Title: GTE4 (Transcription factor GTE4), Arabidopsis thaliana

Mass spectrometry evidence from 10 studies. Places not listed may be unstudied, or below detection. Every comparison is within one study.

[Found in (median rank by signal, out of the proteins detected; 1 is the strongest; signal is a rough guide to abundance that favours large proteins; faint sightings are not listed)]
• whole plant	rank 3500 of 10000 (1 study)
• seedling	rank 2800 of 5800 (3 studies, 590 to 4200)
• seed	rank 3400 of 7800 (1 study)

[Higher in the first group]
• nitrogen starvation vs control with nitrogen, in atg5 knockout [Arabidopsis thaliana plants]: 2.4× (n=4)

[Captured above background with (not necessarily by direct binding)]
• TML-AP-2μ-linker-GFP pull-down vs Col-0 control pull-down [anti-GFP pull-downs from 5-day-old Arabidopsis thaliana seedlings]: 2.7× (n=3)
• ACINUS-TurboID vs TurboID-YFP control [streptavidin pull-downs from 10-day-old Arabidopsis thaliana seedlings]: 4.1× (n=3)
• ACINUSΔRSB-TurboID vs TurboID-YFP control [streptavidin pull-downs from 10-day-old Arabidopsis thaliana seedlings]: 2.6× (n=3)
• PININ-TurboID vs TurboID-YFP control [streptavidin pull-downs from 10-day-old Arabidopsis thaliana seedlings]: 51× (n=3)
• histone H2B-TurboID pull-down vs nuclear TurboID-YFP control [biotin-labelled streptavidin pull-downs from transgenic Arabidopsis thaliana seedlings expressing nuclear TurboID-YFP]: 3.1× (n=3)
• RSB-TurboID pull-down vs YFP-TurboID control [streptavidin pull-downs from biotin-treated Arabidopsis thaliana seedlings expressing TurboID fusions]: 4.3× (n=3)